## Small molecules in liver of male C57BL/6N mice fed a low-fat control diet

Male C57BL/6N mice aged 6–7 weeks were fed a low-fat control chow (10% of calories from fat) for 150 days. Livers were then flash frozen, and derivatized extracts were profiled by gas chromatography time-of-flight mass spectrometry, which mainly covers amino acids, organic acids, sugars, fatty acids and sterols.

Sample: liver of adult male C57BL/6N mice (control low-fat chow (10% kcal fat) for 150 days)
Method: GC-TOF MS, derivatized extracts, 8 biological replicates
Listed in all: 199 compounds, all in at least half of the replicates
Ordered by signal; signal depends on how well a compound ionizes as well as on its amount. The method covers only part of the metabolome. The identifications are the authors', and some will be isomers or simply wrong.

Glucose; Maltose; Alanine; Taurine; Pyroglutamic acid; Lactic acid; Glycerol; Urea; Stearic acid; Cholesterol; Leucine; Phosphate; Palmitic acid; Mannose; Valine; Glycine; Isoleucine; Palmitoleic acid; Inosine; Oleic acid; Maltotriose; Proline; Dehydroascorbic acid; Nicotinamide; Serine; Phenaceturic acid.
Glutamic acid; Ribose; 2,5-Dihydroxypyrazine; Pyrophosphate; Hypoxanthine; Threonine; MG 18:1; Tyrosine; Phenylalanine; alpha-Tocopherol; Sorbitol; Arachidonic acid; Myristic acid; Uridine; Lysine; Xanthine; Glutathione; Xylitol; Pelargonic acid; N-Methylalanine; 3-Hydroxybutyric acid; Tryptophan; AMP; Ornithine; Methionine; Asparagine.
Hexuronic acid; Aspartic acid; Histidine; Linolenic acid; Glucose 6-phosphate; Hydroxycarbamate; CMP; Fucose; beta-Alanine; IMP; Cellobiose; Fructose 6-phosphate; Malic acid; 2-Hydroxybutyric acid; Lactose; Cysteine; Lauric acid; Fructose; Ribitol; Glycerol 3-phosphate; Citric acid; Linoleic acid; Aminomalonic acid; Ethanol phosphate; Fumaric acid; Creatinine.
Ala-Ala; 1,5-Anhydroglucitol; Pyruvic acid; Cysteinylglycine; Hexitol; Benzoic acid; Uracil; Ribonic acid; Glucose 1-phosphate; MG 16:0; N-Acetylhexosamine; Heptadecanoic acid; Lactitol; Glucoheptulose; Phosphoenolpyruvic acid; Sulfuric acid; Lyxitol; Arachidic acid; Hexonic acid; Xylulose; Pentono-1,4-lactone; Phenylethylamine; Xylose; Glycerol 3-galactoside; Glutamine; Xanthosine.
UDP-glucuronic acid; Ascorbic acid; Adenosine; Adenine; Cystine; GABA; Ethanolamine; 1,3-Propanediol; Phosphoethanolamine; Shikimic acid; Erythritol; Nonadecanoic acid; MG 18:0; Docosahexaenoic acid; Galactinol; 2-Hydroxyvaleric acid; Melibiose; Glycerol bisphosphate; Behenic acid; Putrescine; N-Acetylmannosamine; Fructose 1-phosphate; Octanol; UDP-N-acetylglucosamine; Cholestanol; Digalacturonic acid.
Xylonic acid; 2-Hydroxyglutaric acid; 3,6-Anhydrogalactose; Succinic semialdehyde; Gondoic acid; Methionine sulfoxide; 2-Deoxytetronic acid; N-Acetylglutamic acid; Threonic acid; Citrulline; Melezitose; Xylonolactone; 3-Aminoglutaric acid; 4-Hydroxybutyric acid; Hexose 6-phosphate; Squalene; Isothreonic acid; Glycerol 2-phosphate; 6-Phosphogluconic acid; Glycolic acid; Orotic acid; Levoglucosan; Gluconic acid; Guanosine; Succinic acid; Parabanic acid.
Pseudouridine; 5'-Methylthioadenosine; Glyceric acid; Ribose 5-phosphate; Adipic acid; 5-Methoxytryptamine; Capric acid; 4-Aminobutyric acid; Isomaltose; Galactonic acid; Nicotinic acid; Inositol 4-phosphate; Pipecolic acid; Uric acid; Spermidine; Ribulose 5-phosphate; 3-Phosphoglyceric acid; Pantothenic acid; Thymidine; Oxalic acid; Erythrono-1,4-lactone; Octadecanol; Dodecanol; trans-4-Hydroxyproline; Threitol; Hexadecylglycerol.
Indole-3-lactic acid; Galactose 6-phosphate; 4-Hydroxyhippuric acid; p-Tolyl glucuronide; Glutaric acid; gamma-Tocopherol; 5-Hydroxyindoleacetic acid; Sucrose; Isocitric acid; Aconitic acid; Enolpyruvate; Guanidoacetic acid; Citramalic acid; Maleic acid; 2,3-Dihydroxybutanoic acid; Tartaric acid; Indole-3-acetic acid.

Glucose and maltose lead the list, in line with the liver's glycogen stores and glucose output; maltose and maltotriose can arise from glycogen breakdown, partly after death. Taurine, which the liver uses to conjugate bile acids, also ranks high.